Biogenesis of lysosome-related organelles complex 1 subunit 2 (Bloc1s2), Mus musculus

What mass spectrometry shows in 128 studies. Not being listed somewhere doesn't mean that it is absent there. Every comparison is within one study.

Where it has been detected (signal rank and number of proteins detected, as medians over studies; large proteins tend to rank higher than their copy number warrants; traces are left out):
• fetal liver HSPCs; #1100 of 3800 (1 study)
• peritoneal macrophages; #1600 of 6800 (1 study)
• splenic red pulp macrophages; #1800 of 6400 (1 study)
• kidney tubules; #2000 of 6600 (1 study)
• blood progenitor cells; #2400 of 8300 (1 study)
• astrocytes; #2200 of 6200 (1 study)
• BV-2 cells; #2700 of 8100 (1 study)
• bone marrow-derived macrophages; #2400 of 6300 (4 studies, 2100 to 2800)
• femur; #2400 of 6200 (1 study)
• pelvis; #2600 of 6100 (1 study)
• forearm bone; #2700 of 6400 (1 study)
• hepatocytes; #2600 of 5900 (2 studies, 960 to 4300)
• pancreatic cancer cells; #3000 of 7100 (1 study)
• cultured microglia; #3000 of 7000 (1 study)
• hypothalamus; #3100 of 7100 (3 studies, 2800 to 5000)
• hematopoietic progenitor cells; #3000 of 6600 (1 study)
• round spermatids; #3200 of 7000 (1 study)
• microglia; #3000 of 6300 (7 studies, 1500 to 4100)
• spinal cord macrophages; #3600 of 8400 (1 study)
• intestine; #3500 of 7800 (2 studies, 3000 to 4000)
• gonadal white adipocytes; #3500 of 7600 (1 study)
• lung fibroblasts; #3400 of 7100 (1 study)
• embryonic fibroblasts; #3400 of 6900 (7 studies, 2600 to 5300)
• cortical neurons; #3200 of 6200 (4 studies, 2100 to 3800)
• MutuDC cells; #3300 of 6400 (1 study)
• alveolar macrophages; #2600 of 4000 (1 study)
• cerebral cortex; #3600 of 7500 (2 studies, 2200 to 5100)
• brain; #3700 of 7500 (9 studies, middle half 3100 to 4500)
• spermatocytes; #3600 of 7000 (1 study)
• mIMCD3 cells; #3200 of 5400 (1 study)
• heart; #3000 of 4600 (2 studies, 2800 to 3100)
• embryonic stem cells; #3500 of 6400 (7 studies, 2300 to 4900)
• NIH-3T3 cells; #3500 of 6200 (2 studies, 3100 to 3900)
• T cells; #3900 of 7400 (1 study)
• liver; #3600 of 6400 (16 studies, middle half 3100 to 4100)
• AML cells; #3400 of 5600 (1 study)
• hepatoma cells; #4300 of 8600 (1 study)
• mast cells; #3800 of 6600 (1 study)
• ovary; #4200 of 7900 (1 study)
• pluripotent stem cells; #3900 of 7000 (1 study)
• epididymal white adipose tissue; #3700 of 6100 (2 studies, 3200 to 4300)
• cardiomyocytes; #3700 of 5800 (2 studies, 3500 to 3800)
• spinal cord stem cell cultures; #4300 of 7700 (1 study)
• neuroblastoma tumor; #4400 of 8200 (2 studies, 2000 to 6800)
• lung; #4400 of 8200 (4 studies, 1800 to 5800)
• spleen B cells; #3800 of 5900 (2 studies, 3500 to 4000)
• spermatogonia; #4200 of 7300 (1 study)
• skeletal muscle; #4000 of 6600 (2 studies, 2500 to 5500)
• E0771 cells; #3900 of 6000 (1 study)
• testis; #4900 of 9500 (2 studies, 4300 to 5500)
• bEnd.3 cells; #3800 of 5600 (1 study)
• kidney; #4400 of 7400 (7 studies, 1300 to 5600)
• thalamus; #4900 of 8800 (1 study)
• CD8 T cells; #4300 of 6700 (4 studies, 2400 to 4600)
• cortex; #4300 of 6700 (1 study)
• B cells; #4300 of 6800 (2 studies, 3500 to 5100)
• cytotoxic T cells; #4200 of 6000 (1 study)
• kidney glomerulus; #5100 of 8800 (1 study)
• hippocampus; #4600 of 7000 (4 studies, 2200 to 5000)
• liver sinusoidal endothelial cells; #4500 of 6500 (1 study)
• pancreas; #4900 of 7400 (2 studies, 4600 to 5200)
• stomach; #5200 of 8000 (2 studies, 5000 to 5300)
• primary neurons; #5700 of 9200 (1 study)
• thymus; #5400 of 8000 (1 study)
• spleen; #5600 of 8300 (5 studies, 3600 to 6000)
• colon; #6300 of 9400 (2 studies, 5800 to 6700)

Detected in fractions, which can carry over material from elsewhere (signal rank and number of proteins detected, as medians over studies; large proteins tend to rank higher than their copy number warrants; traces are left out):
• cortical neuron neurites, neurites; #1400 of 4500 (1 study)
• bone marrow, cytoplasm; #2000 of 8000 (1 study)

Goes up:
• rapamycin vs no rapamycin, both with anti-IgM + anti-CD40 + IL-4, in primary B cells from mouse lymph nodes, activated in culture: 3x (n=3)
• activated vs naive, in primary B cells from mouse lymph nodes: 1.9x (n=3)
• anti-IgM (40 h) vs naive, in B cells purified from lymph nodes of adult C57BL/6 mice: 1.6x (n=3)
• Alpk3 W1538X mutant (control AAV9) vs wild type, in hearts of adult C57BL/6J mice: 1.6x (n=5)
• LPS (24 h) vs untreated, in immortalized mouse macrophages (wild type): quantified only in WT LPS 24 h (n=3)
• hepatocyte Tsc1 knockout with RagA GTP vs wild type, in livers of adult female mice after 24 h fasting: 1.5x (n=4)
• valinomycin vs vehicle, in mouse NIH-3T3 fibroblasts: quantified only in Valinomycin (n=3)
• beta-cell Vps41 knockout vs floxed control, in pancreatic islets of female mice: 1.8x (n=3)

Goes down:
• anti-CD40 (40 h) vs naive, in B cells purified from lymph nodes of adult C57BL/6 mice: 4.5x (n=3)
• Compound 27 Elovl1 inhibitor (7 days) vs vehicle, in membrane fraction of bone marrow cells from INR leukemic mice co-cultured with bone marrow endothelial cells: 3.4x (n=3)
• CD3/CD28 stimulation for 48 h vs not stimulated, Foxk1 knockout, in CD8+ T cells from wild-type mice: 2.5x (n=4)
• wild-type C. rodentium-attached cells (6 dpi) vs uninfected, in EpCAM+ colonic epithelial cells sorted from distal colon of C57BL/6 mice: 1.8x (n=3)
• CRM12 C. rodentium-attached cells (6 dpi) vs uninfected, in EpCAM+ colonic epithelial cells sorted from distal colon of C57BL/6 mice: 1.9x (n=3)
• C. rodentium-attached vs non-attached cells, CRM12 infection at 6 dpi, in EpCAM+ colonic epithelial cells sorted from distal colon of C57BL/6 mice: 1.3x (n=3)
• Slc6a6 (TauT) knockout vs wild type, in Lin-negative leukemia stem cells sorted from spleens of leukemic mice: 1.8x (n=5)
• postnatal day 5 vs day 2, in oocytes isolated from mouse ovaries: quantified only in P2 (n=6)
• 24 h 2D culture of primary hepatocytes vs whole liver, in primary hepatocytes isolated from liver of adult male C57BL/6NTac mice and 2D-cultured vs liver of adult male C57BL/6NTac mice: 2.2x (n=8)

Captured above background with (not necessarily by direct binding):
• LysoTag (L+) lysosome IP vs control (L-) IP, in lysosome immunoprecipitates from liver of adult mice: 59x (n=3)
• TMEM192-3xHA anti-HA LysoIP vs untagged background, cells without human APOE, in anti-HA lysosome immunoprecipitates from mouse Neuro-2a neuroblastoma cells: 10x (n=3)
• TMEM192-3xHA anti-HA LysoIP vs untagged background, cells expressing human APOE3, in anti-HA lysosome immunoprecipitates from mouse Neuro-2a neuroblastoma cells: 56x (n=3)
• TMEM192-3xHA anti-HA LysoIP vs untagged background, cells expressing human APOE4, in anti-HA lysosome immunoprecipitates from mouse Neuro-2a neuroblastoma cells: 19x (n=3)

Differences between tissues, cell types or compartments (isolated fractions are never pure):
• kidney vs brain, in Mus musculus: 1.5x lower (n=2)
• nucleus vs whole cell input, in mouse neural stem cells: 2.3x lower (n=4)
• nucleus vs cytosol, in mouse neural stem cells: 2.9x lower (n=4)
• pDC vs cDC2, in Mus musculus: 2.2x higher (n=4)